Creatinine (entries 1 to 259 of 518)

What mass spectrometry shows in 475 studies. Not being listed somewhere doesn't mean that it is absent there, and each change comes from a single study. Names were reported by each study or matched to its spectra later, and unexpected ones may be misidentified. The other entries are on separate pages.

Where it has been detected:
• blood plasma (Homo sapiens) | 64 studies
• blood serum (Homo sapiens) | 30 studies
• blood serum (Mus musculus) | 30 studies
• liver (Mus musculus) | 28 studies
• blood plasma (Mus musculus) | 22 studies
• heart (Mus musculus) | 13 studies
• urine (Homo sapiens) | 11 studies
• feces (Homo sapiens) | 11 studies
• kidney (Mus musculus) | 11 studies
• feces (Mus musculus) | 8 studies
• cecal contents (Mus musculus) | 8 studies
• cerebrospinal fluid (Homo sapiens) | 7 studies
• K562 cells (Homo sapiens) | 7 studies
• brain (Mus musculus) | 7 studies
• lung (Mus musculus) | 7 studies
• skeletal muscle (Mus musculus) | 7 studies
• liver (Rattus norvegicus) | 7 studies
• liver (Homo sapiens) | 6 studies
• gastrocnemius muscle (Mus musculus) | 6 studies
• bone marrow-derived macrophages (Mus musculus) | 6 studies
• hippocampus (Mus musculus) | 6 studies
• blood (Homo sapiens) | 5 studies
• red blood cells (Homo sapiens) | 5 studies
• cerebrospinal fluid (Mus musculus) | 5 studies
• feces (microbial community with Homo sapiens) | 5 studies
• hippocampus (Rattus norvegicus) | 4 studies
• heart (Rattus norvegicus) | 4 studies
• blood serum (Rattus norvegicus) | 4 studies
• blood plasma (Rattus norvegicus) | 4 studies
• skeletal muscle (Bos taurus) | 3 studies
• breast milk (Homo sapiens) | 3 studies
• MDA-MB-231 cells (Homo sapiens) | 3 studies
• A549 cells (Homo sapiens) | 3 studies
• quadriceps muscle (Mus musculus) | 3 studies
• CD8+ T cells (Mus musculus) | 3 studies
• urine (Mus musculus) | 3 studies
• spleen (Mus musculus) | 3 studies
• cecum (Mus musculus) | 3 studies
• uterine fluid (Bos taurus) | 2 studies
• blood serum (Canis lupus familiaris) | 2 studies
• liver (Danio rerio) | 2 studies
• breast cancer cell lines (Homo sapiens) | 2 studies
• kidney cancer cell lines (Homo sapiens) | 2 studies
• liver cancer cell lines (Homo sapiens) | 2 studies
• prostate cancer cell lines (Homo sapiens) | 2 studies
• pancreas (Homo sapiens) | 2 studies
• AML cell lines (Homo sapiens) | 2 studies
• multiple myeloma cells (Homo sapiens) | 2 studies
• platelets (Homo sapiens) | 2 studies
• MCF7 cells (Homo sapiens) | 2 studies
• saliva (Homo sapiens) | 2 studies
• U2OS cells (Homo sapiens) | 2 studies
• A375 cells (Homo sapiens) | 2 studies
• cerebellum (Homo sapiens) | 2 studies
• HEK293 cells (Homo sapiens) | 2 studies
• SEM cells (Homo sapiens) | 2 studies
• HEK293T cells (Homo sapiens) | 2 studies
• hypothalamus (Mus musculus) | 2 studies
• small intestine contents (Mus musculus) | 2 studies
• cecal contents (Mus musculus with Clostridium sporogenes) | 2 studies
• feces (Mus musculus with Clostridium sporogenes) | 2 studies
• brown adipose tissue (Mus musculus) | 2 studies
• CD4+ T cells (Mus musculus) | 2 studies
• macrophages (Mus musculus) | 2 studies
• colon (Mus musculus) | 2 studies
• cerebral cortex (Mus musculus) | 2 studies
• microglia (Mus musculus) | 2 studies
• retina (Mus musculus) | 2 studies
• cortex (Mus musculus) | 2 studies
• frontal cortex (Mus musculus) | 2 studies
• hypothalamus (Rattus norvegicus) | 2 studies
• right ventricle (Rattus norvegicus) | 2 studies
• lung (Rattus norvegicus) | 2 studies
• feces (microbial community with Mus musculus) | 2 studies
• eggs (Aedes albopictus) | 1 study
• merozoites (Babesia divergens) | 1 study
• blood serum (Bos indicus) | 1 study
• blood serum (Bos taurus) | 1 study
• blood plasma (Bos taurus) | 1 study
• duodenum (Canis lupus familiaris) | 1 study
• ileum (Canis lupus familiaris) | 1 study
• rectum (Canis lupus familiaris) | 1 study
• biceps femoris muscle (Canis lupus familiaris) | 1 study
• long digital extensor muscle (Canis lupus familiaris) | 1 study
• MDCK cells (Canis lupus familiaris) | 1 study
• blood plasma (Canis lupus familiaris) | 1 study
• blood plasma (Capra hircus) | 1 study
• milk (Capra hircus) | 1 study
• larva (Danio rerio) | 1 study
• brain (Danio rerio) | 1 study
• eye (Danio rerio) | 1 study
• fin (Danio rerio) | 1 study
• heart (Danio rerio) | 1 study
• intestine (Danio rerio) | 1 study
• muscle (Danio rerio) | 1 study
• blood serum (Danio rerio) | 1 study
• head (Drosophila melanogaster) | 1 study
• cultured cells (Eggerthella lenta) | 1 study
• fruit (Eriobotrya japonica) | 1 study
• cultured cells (Escherichia coli) | 1 study
• feces (Felis catus) | 1 study
• cultured cells (Fusobacterium nucleatum) | 1 study
• latex (Hevea brasiliensis) | 1 study
• autonomic ganglia cancer cell lines (Homo sapiens) | 1 study
• biliary tract cancer cell lines (Homo sapiens) | 1 study
• bone cancer cell lines (Homo sapiens) | 1 study
• central nervous system cancer cell lines (Homo sapiens) | 1 study
• endometrium cancer cell lines (Homo sapiens) | 1 study
• haematopoietic and lymphoid cancer cell lines (Homo sapiens) | 1 study
• large intestine cancer cell lines (Homo sapiens) | 1 study
• lung cancer cell lines (Homo sapiens) | 1 study
• esophagus cancer cell lines (Homo sapiens) | 1 study
• ovary cancer cell lines (Homo sapiens) | 1 study
• pancreas cancer cell lines (Homo sapiens) | 1 study
• pleura cancer cell lines (Homo sapiens) | 1 study
• salivary gland cancer cell lines (Homo sapiens) | 1 study
• skin cancer cell lines (Homo sapiens) | 1 study
• soft tissue cancer cell lines (Homo sapiens) | 1 study
• stomach cancer cell lines (Homo sapiens) | 1 study
• thyroid cancer cells (Homo sapiens) | 1 study
• upper aerodigestive tract cancer cell lines (Homo sapiens) | 1 study
• urinary tract cancer cells (Homo sapiens) | 1 study
• MDA-MB-468 cells (Homo sapiens) | 1 study
• scalp (Homo sapiens) | 1 study
• glioblastoma stem cells (Homo sapiens) | 1 study
• melanoma cells (Homo sapiens) | 1 study
• BeWo cells (Homo sapiens) | 1 study
• prostate (Homo sapiens) | 1 study
• pancreatic cyst fluid (Homo sapiens) | 1 study
• skeletal muscle (Homo sapiens) | 1 study
• PC-3 cells (Homo sapiens) | 1 study
• HepG2 cells (Homo sapiens) | 1 study
• B-cell ALL cell lines (Homo sapiens) | 1 study
• B-cell lymphoma cell lines (Homo sapiens) | 1 study
• CML cell lines (Homo sapiens) | 1 study
• Ewing sarcoma cell lines (Homo sapiens) | 1 study
• T-cell ALL cell lines (Homo sapiens) | 1 study
• T-cell lymphoma cell lines (Homo sapiens) | 1 study
• bile duct cancer cell lines (Homo sapiens) | 1 study
• chondrosarcoma cell lines (Homo sapiens) | 1 study
• colorectal cancer cell lines (Homo sapiens) | 1 study
• endometrial cancer cell lines (Homo sapiens) | 1 study
• esophageal cancer cell lines (Homo sapiens) | 1 study
• giant cell tumor cells (Homo sapiens) | 1 study
• glioma cells (Homo sapiens) | 1 study
• other leukemia cell lines (Homo sapiens) | 1 study
• NSCLC cell lines (Homo sapiens) | 1 study
• small cell lung cancer cells (Homo sapiens) | 1 study
• Burkitt lymphoma cell lines (Homo sapiens) | 1 study
• diffuse large B-cell lymphoma cell lines (Homo sapiens) | 1 study
• Hodgkin lymphoma cell lines (Homo sapiens) | 1 study
• medulloblastoma cell lines (Homo sapiens) | 1 study
• melanoma cell lines (Homo sapiens) | 1 study
• mesothelioma cell lines (Homo sapiens) | 1 study
• neuroblastoma cell lines (Homo sapiens) | 1 study
• osteosarcoma cell lines (Homo sapiens) | 1 study
• ovarian cancer cell lines (Homo sapiens) | 1 study
• pancreatic cancer cell lines (Homo sapiens) | 1 study
• HTR-8/SVneo cells (Homo sapiens) | 1 study
• blood serum (Homo sapiens with Plasmodium falciparum) | 1 study
• fibroblasts (Homo sapiens) | 1 study
• OVCAR-8 cells (Homo sapiens) | 1 study
• NCI/ADR-RES cells (Homo sapiens) | 1 study
• jejunum lumen (Homo sapiens) | 1 study
• 8988T cells (Homo sapiens) | 1 study
• melanoma xenograft tumor (Homo sapiens with Mus musculus) | 1 study
• blood platelets (Homo sapiens) | 1 study
• induced pluripotent stem cells (Homo sapiens) | 1 study
• pluripotent stem cells (Homo sapiens) | 1 study
• lung progenitor cells (Homo sapiens) | 1 study
• CAR T cells (Homo sapiens) | 1 study
• HK-2 cells (Homo sapiens) | 1 study
• 786-O cells (Homo sapiens) | 1 study
• 786-M1A cells (Homo sapiens) | 1 study
• 786-M2A cells (Homo sapiens) | 1 study
• HOG cells (Homo sapiens) | 1 study
• brain organoids (Homo sapiens) | 1 study
• monocyte-derived macrophages (Homo sapiens) | 1 study
• monocyte-derived macrophages (Homo sapiens with Leishmania donovani) | 1 study
• neutrophils (Homo sapiens) | 1 study
• thyroid (Homo sapiens) | 1 study
• fallopian tube epithelial cells (Homo sapiens) | 1 study
• ovarian cancer cells (Homo sapiens) | 1 study
• BIN-67 cells (Homo sapiens) | 1 study
• UOK262 cells (Homo sapiens) | 1 study
• left ventricle (Homo sapiens) | 1 study
• A549 cells (Homo sapiens with Rickettsia parkeri) | 1 study
• amniotic fluid (Homo sapiens) | 1 study
• inferior temporal gyrus (Homo sapiens) | 1 study
• prostate tumor xenograft (Homo sapiens with Mus musculus) | 1 study
• esophagus (Homo sapiens) | 1 study
• rectal tumor (Homo sapiens) | 1 study
• KURAMOCHI cells (Homo sapiens) | 1 study
• feces (Homo sapiens with Campylobacter) | 1 study
• primary tumor (Homo sapiens) | 1 study
• metastatic tumor (Homo sapiens) | 1 study
• tear fluid (Homo sapiens) | 1 study
• glioblastoma cells (Homo sapiens) | 1 study
• JHOC-5 cells (Homo sapiens) | 1 study
• skin-derived cells (Homo sapiens) | 1 study
• pulmonary artery smooth muscle cells (Homo sapiens) | 1 study
• MDA-MB-453 cells (Homo sapiens) | 1 study
• lymphoblastoid cells (Homo sapiens) | 1 study
• HT-1080 cells (Homo sapiens) | 1 study
• lung tumor (Homo sapiens) | 1 study
• T cells (Homo sapiens) | 1 study
• MIA PaCa-2 cells (Homo sapiens) | 1 study
• red blood cells (Homo sapiens with Plasmodium falciparum) | 1 study
• vitreous humor (Homo sapiens) | 1 study
• A375-VR cells (Homo sapiens) | 1 study
• red blood cells (Homo sapiens with Babesia divergens) | 1 study
• MCF10A cells (Homo sapiens) | 1 study
• natural killer cells (Homo sapiens) | 1 study
• IMR-90 cells (Homo sapiens) | 1 study
• H1299 cells (Homo sapiens) | 1 study
• A-498 cells (Homo sapiens) | 1 study
• UMRC-2 cells (Homo sapiens) | 1 study
• UMRC-6 cells (Homo sapiens) | 1 study
• clear cell renal cell carcinoma (Homo sapiens) | 1 study
• kidney (Homo sapiens) | 1 study
• lymphoblastoid cell lines (Homo sapiens) | 1 study
• neural progenitor cells (Homo sapiens) | 1 study
• iPSC-derived neural progenitor cells (Homo sapiens) | 1 study
• iPSC-derived forebrain neurons (Homo sapiens) | 1 study
• iPSC-derived forebrain excitatory neurons (Homo sapiens) | 1 study
• NALM-6 cells (Homo sapiens) | 1 study
• MDS-L cells (Homo sapiens) | 1 study
• SEM cells from CNS (Homo sapiens) | 1 study
• liver (Macaca fascicularis) | 1 study
• hepatic portal vein serum (Macaca fascicularis) | 1 study
• blood plasma (Macaca mulatta) | 1 study
• brain (Mesocricetus auratus) | 1 study
• cecal contents (Mesocricetus auratus) | 1 study
• blood plasma (Mirounga angustirostris) | 1 study
• gut (Mus musculus) | 1 study
• bone marrow (Mus musculus) | 1 study
• hindbrain (Mus musculus) | 1 study
• feces (Mus musculus with Bacteroides acidifaciens) | 1 study
• feces (Mus musculus with Clostridia) | 1 study
• feces (Mus musculus with Escherichia coli) | 1 study
• NIH-3T3 cells (Mus musculus) | 1 study
• RAW264.7 cells (Mus musculus) | 1 study
• RAW264.7 cells (Mus musculus with murine norovirus 1) | 1 study
• nucleus accumbens (Mus musculus) | 1 study
• heart left ventricle (Mus musculus) | 1 study
• cecal contents (Mus musculus with Clostridioides difficile) | 1 study
• blood serum (Mus musculus with Pseudomonas aeruginosa) | 1 study
• tumor interstitial fluid (Mus musculus) | 1 study
• blood (Mus musculus) | 1 study
• soft tissue sarcoma (Mus musculus) | 1 study
• cecal contents (Mus musculus with Bacteroides thetaiotaomicron with Clostridium sporogenes with Escherichia coli) | 1 study
• cecal contents (Mus musculus with Bacteroides thetaiotaomicron with Clostridium sporogenes with Escherichia coli with Clostridioides difficile) | 1 study
• cecal contents (Mus musculus with Bacteroides thetaiotaomicron with Collinsella aerofaciens with Eubacterium rectale with Parabacteroides distasonis with Edwardsiella tarda) | 1 study
• cecal contents (Mus musculus with Bacteroides thetaiotaomicron with Collinsella aerofaciens with Eubacterium rectale with Parabacteroides distasonis with Edwardsiella tarda with Clostridium sporogenes) | 1 study
• cecal contents (Mus musculus with Bacteroides thetaiotaomicron) | 1 study
• cecal contents (Mus musculus with Anaerostipes sp.) | 1 study
• cecal contents (Mus musculus with Citrobacter portucalensis) | 1 study
• feces (Mus musculus with Bacteroides thetaiotaomicron with Collinsella aerofaciens with Eubacterium rectale with Parabacteroides distasonis with Edwardsiella tarda) | 1 study
• feces (Mus musculus with Bacteroides thetaiotaomicron with Collinsella aerofaciens with Eubacterium rectale with Parabacteroides distasonis with Edwardsiella tarda with Clostridium sporogenes) | 1 study